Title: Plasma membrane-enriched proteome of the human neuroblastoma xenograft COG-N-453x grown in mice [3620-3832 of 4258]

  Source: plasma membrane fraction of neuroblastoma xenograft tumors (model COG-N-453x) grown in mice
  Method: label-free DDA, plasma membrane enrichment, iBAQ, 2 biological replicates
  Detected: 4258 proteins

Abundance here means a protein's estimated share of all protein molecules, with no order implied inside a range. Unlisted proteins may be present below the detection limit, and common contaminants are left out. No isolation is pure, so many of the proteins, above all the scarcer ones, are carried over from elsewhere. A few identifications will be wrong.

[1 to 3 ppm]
{"gene": "ABCC5", "accession": "O15440"}
{"gene": "ABHD17C", "accession": "Q6PCB6"}
{"gene": "ABRAXAS2", "accession": "Q15018"}
{"gene": "ABTB3", "accession": "A6QL63"}
{"gene": "ACOX1", "accession": "Q15067"}
{"gene": "ACY1", "accession": "Q03154"}
{"gene": "ADCY9", "accession": "O60503"}
{"gene": "ADGRB3", "accession": "O60242"}
{"gene": "ADPRS", "accession": "Q9NX46"}
{"gene": "AFAP1", "accession": "Q8N556"}
{"gene": "AGAP1", "accession": "Q9UPQ3"}
{"gene": "AKAP5", "accession": "P24588"}
{"gene": "ALDH5A1", "accession": "P51649"}
{"gene": "ALS2", "accession": "Q96Q42"}
{"gene": "ANAPC5", "accession": "Q9UJX4"}
{"gene": "ANKHD1", "accession": "Q8IWZ3"}
{"gene": "ANKRD28", "accession": "O15084"}
{"gene": "AP3M2", "accession": "P53677"}
{"gene": "ARB2A", "accession": "Q8WUF8"}
{"gene": "ARHGAP17", "accession": "Q68EM7"}
{"gene": "ASNS", "accession": "P08243"}
{"gene": "ATP11B", "accession": "Q9Y2G3"}
{"gene": "ATP13A2", "accession": "Q9NQ11"}
{"gene": "B3GALT6", "accession": "Q96L58"}
{"gene": "B4GALT3", "accession": "O60512"}
{"gene": "BAZ1B", "accession": "Q9UIG0"}
{"gene": "BCKDHA", "accession": "P12694"}
{"gene": "BICD1", "accession": "Q96G01"}
{"gene": "BLTP1", "accession": "Q2LD37"}
{"gene": "BRIX1", "accession": "Q8TDN6"}
{"gene": "CACHD1", "accession": "Q5VU97"}
{"gene": "CACNB3", "accession": "P54284"}
{"gene": "CAPG", "accession": "P40121"}
{"gene": "CASD1", "accession": "Q96PB1"}
{"gene": "CASP3", "accession": "P42574"}
{"gene": "CFAP36", "accession": "Q96G28"}
{"gene": "CLIP2", "accession": "Q9UDT6"}
{"gene": "CLMN", "accession": "Q96JQ2"}
{"gene": "CLSTN2", "accession": "Q9H4D0"}
{"gene": "CNN2", "accession": "Q99439"}
{"gene": "CNOT10", "accession": "Q9H9A5"}
{"gene": "CNOT11", "accession": "Q9UKZ1"}
{"gene": "CNOT3", "accession": "O75175"}
{"gene": "COCH", "accession": "O43405"}
{"gene": "COL1A1", "accession": "P02452"}
{"gene": "COL6A3", "accession": "P12111"}
{"gene": "COQ5", "accession": "Q5HYK3"}
{"gene": "CORO7", "accession": "P57737"}
{"gene": "CP", "accession": "P00450"}
{"gene": "CPSF3", "accession": "Q9UKF6"}
{"gene": "CSGALNACT2", "accession": "Q8N6G5"}
{"gene": "CSPG4", "accession": "Q6UVK1"}
{"gene": "DBR1", "accession": "Q9UK59"}
{"gene": "DCAF7", "accession": "P61962"}
{"gene": "DCPS", "accession": "Q96C86"}
{"gene": "DENND10", "accession": "Q8TCE6"}
{"gene": "DNAJA4", "accession": "Q8WW22"}
{"gene": "DNAJC16", "accession": "Q9Y2G8"}
{"gene": "DUSP12", "accession": "Q9UNI6"}
{"gene": "EBNA1BP2", "accession": "Q99848"}
{"gene": "EIF2AK3", "accession": "Q9NZJ5"}
{"gene": "ELAVL1", "accession": "Q15717"}
{"gene": "ELMO2", "accession": "Q96JJ3"}
{"gene": "ETFDH", "accession": "Q16134"}
{"gene": "EXOC3", "accession": "O60645"}
{"gene": "EXOC8", "accession": "Q8IYI6"}
{"gene": "EYA1", "accession": "Q99502"}
{"gene": "FAHD2A/FAHD2B", "accession": "Q96GK7"}
{"gene": "FARP2", "accession": "O94887"}
{"gene": "FHOD1", "accession": "Q9Y613"}
{"gene": "FLAD1", "accession": "Q8NFF5"}
{"gene": "FRYL", "accession": "O94915"}
{"gene": "FTSJ3", "accession": "Q8IY81"}
{"gene": "GAS1", "accession": "P54826"}
{"gene": "GIPC1", "accession": "O14908"}
{"gene": "GLCE", "accession": "O94923"}
{"gene": "GNL1", "accession": "P36915"}
{"gene": "GOLGA2", "accession": "Q08379"}
{"gene": "GPC5", "accession": "P78333"}
{"gene": "GPR155", "accession": "Q7Z3F1"}
{"gene": "GRK3", "accession": "P35626"}
{"gene": "GTF3C1", "accession": "Q12789"}
{"gene": "GTPBP10", "accession": "A4D1E9"}
{"gene": "HAUS5", "accession": "O94927"}
{"gene": "HAUS8", "accession": "Q9BT25"}
{"gene": "HECTD1", "accession": "Q9ULT8"}
{"gene": "HERPUD1", "accession": "Q15011"}
{"gene": "HEXB", "accession": "P07686"}
{"gene": "HNRNPH3", "accession": "P31942"}
{"gene": "HOOK3", "accession": "Q86VS8"}
{"gene": "HSPA1L", "accession": "P34931"}
{"gene": "IPO11", "accession": "Q9UI26"}
{"gene": "IRS2", "accession": "Q9Y4H2"}
{"gene": "ITGA7", "accession": "Q13683"}
{"gene": "KCTD5", "accession": "Q9NXV2"}
{"gene": "KEAP1", "accession": "Q14145"}
{"gene": "KIFBP", "accession": "Q96EK5"}
{"gene": "LARS2", "accession": "Q15031"}
{"gene": "LAYN", "accession": "Q6UX15"}
{"gene": "LLGL1", "accession": "Q15334"}
{"gene": "LPGAT1", "accession": "Q92604"}
{"gene": "LRRC7", "accession": "Q96NW7"}
{"gene": "LRRFIP1", "accession": "Q32MZ4"}
{"gene": "MACO1", "accession": "Q8N5G2"}
{"gene": "MAN2B1", "accession": "O00754"}
{"gene": "MAPK8", "accession": "P45983"}
{"gene": "MARCHF6", "accession": "O60337"}
{"gene": "MARK2", "accession": "Q7KZI7"}
{"gene": "MARK3", "accession": "P27448"}
{"gene": "MCAT", "accession": "Q8IVS2"}
{"gene": "MED4", "accession": "Q9NPJ6"}
{"gene": "MFSD8", "accession": "Q8NHS3"}
{"gene": "MORF4L1", "accession": "Q9UBU8"}
{"gene": "MRPS5", "accession": "P82675"}
{"gene": "MTMR9", "accession": "Q96QG7"}
{"gene": "MTOR", "accession": "P42345"}
{"gene": "MTREX", "accession": "P42285"}
{"gene": "MVP", "accession": "Q14764"}
{"gene": "MYO19", "accession": "Q96H55"}
{"gene": "NAA25", "accession": "Q14CX7"}
{"gene": "NAXD", "accession": "Q8IW45"}
{"gene": "NOP2", "accession": "P46087"}
{"gene": "NPR2", "accession": "P20594"}
{"gene": "NUP188", "accession": "Q5SRE5"}
{"gene": "OGFR", "accession": "Q9NZT2"}
{"gene": "OGT", "accession": "O15294"}
{"gene": "ORC3", "accession": "Q9UBD5"}
{"gene": "ORC4", "accession": "O43929"}
{"gene": "OXSM", "accession": "Q9NWU1"}
{"gene": "PAK4", "accession": "O96013"}
{"gene": "PALS1", "accession": "Q8N3R9"}
{"gene": "PANK4", "accession": "Q9NVE7"}
{"gene": "PAPSS1", "accession": "O43252"}
{"gene": "PARS2", "accession": "Q7L3T8"}
{"gene": "PBK", "accession": "Q96KB5"}
{"gene": "PDCD4", "accession": "Q53EL6"}
{"gene": "PDPK1/PDPK2P", "accession": "O15530"}
{"gene": "PEG10", "accession": "Q86TG7"}
{"gene": "PES1", "accession": "O00541"}
{"gene": "PEX3", "accession": "P56589"}
{"gene": "PIGO", "accession": "Q8TEQ8"}
{"gene": "PIPSL", "accession": "A2A3N6"}
{"gene": "PKD2", "accession": "Q13563"}
{"gene": "PLTP", "accession": "P55058"}
{"gene": "POLD1", "accession": "P28340"}
{"gene": "POLG", "accession": "P54098"}
{"gene": "POM121", "accession": "Q96HA1"}
{"gene": "POMT1", "accession": "Q9Y6A1"}
{"gene": "PRCC", "accession": "Q92733"}
{"gene": "PSME3IP1", "accession": "Q9GZU8"}
{"gene": "PTK2", "accession": "Q05397"}
{"gene": "RAB3B", "accession": "P20337"}
{"gene": "RASA4/RASA4B", "accession": "O43374"}
{"gene": "RBPJ", "accession": "Q06330"}
{"gene": "RCOR1", "accession": "Q9UKL0"}
{"gene": "REPIN1", "accession": "Q9BWE0"}
{"gene": "RFNG", "accession": "Q9Y644"}
{"gene": "RGS20", "accession": "O76081"}
{"gene": "RIPOR1", "accession": "Q6ZS17"}
{"gene": "RNF149", "accession": "Q8NC42"}
{"gene": "RNF214", "accession": "Q8ND24"}
{"gene": "RNFT2", "accession": "Q96EX2"}
{"gene": "RO60", "accession": "P10155"}
{"gene": "SARAF", "accession": "Q96BY9"}
{"gene": "SART1", "accession": "O43290"}
{"gene": "SDK1", "accession": "Q7Z5N4"}
{"gene": "SEMA7A", "accession": "O75326"}
{"gene": "SLC20A2", "accession": "Q08357"}
{"gene": "SLC26A6", "accession": "Q9BXS9"}
{"gene": "SLC37A3", "accession": "Q8NCC5"}
{"gene": "SLC38A10", "accession": "Q9HBR0"}
{"gene": "SLIT1", "accession": "O75093"}
{"gene": "SON", "accession": "P18583"}
{"gene": "SPAG7", "accession": "O75391"}
{"gene": "SPDL1", "accession": "Q96EA4"}
{"gene": "SRGAP2", "accession": "O75044"}
{"gene": "SRSF6", "accession": "Q13247"}
{"gene": "STAM2", "accession": "O75886"}
{"gene": "SUN2", "accession": "Q9UH99"}
{"gene": "SUSD5", "accession": "O60279"}
{"gene": "TAOK2", "accession": "Q9UL54"}
{"gene": "TBC1D17", "accession": "Q9HA65"}
{"gene": "TCEAL5", "accession": "Q5H9L2"}
{"gene": "THBS1", "accession": "P07996"}
{"gene": "TMCC3", "accession": "Q9ULS5"}
{"gene": "TMEM121B", "accession": "Q9BXQ6"}
{"gene": "TMEM129", "accession": "A0AVI4"}
{"gene": "TMEM131", "accession": "Q92545"}
{"gene": "TNPO2", "accession": "O14787"}
{"gene": "TPR", "accession": "P12270"}
{"gene": "TRIO", "accession": "O75962"}
{"gene": "TRIP12", "accession": "Q14669"}
{"gene": "TRMT6", "accession": "Q9UJA5"}
{"gene": "TRPM7", "accession": "Q96QT4"}
{"gene": "TTI1", "accession": "O43156"}
{"gene": "TUT4", "accession": "Q5TAX3"}
{"gene": "TXNDC16", "accession": "Q9P2K2"}
{"gene": "TYMS", "accession": "P04818"}
{"gene": "UBE4A", "accession": "Q14139"}
{"gene": "UBR1", "accession": "Q8IWV7"}
{"gene": "UNC5B", "accession": "Q8IZJ1"}
{"gene": "USP19", "accession": "O94966"}
{"gene": "USP8", "accession": "P40818"}
{"gene": "VASP", "accession": "P50552"}
{"gene": "VPS11", "accession": "Q9H270"}
{"gene": "VPS13A", "accession": "Q96RL7"}
{"gene": "VRK1", "accession": "Q99986"}
{"gene": "VTN", "accession": "P04004"}
{"gene": "VWA3B", "accession": "Q502W6"}
{"gene": "WDR3", "accession": "Q9UNX4"}
{"gene": "WWOX", "accession": "Q9NZC7"}
{"gene": "XPO6", "accession": "Q96QU8"}
{"gene": "ZDHHC6", "accession": "Q9H6R6"}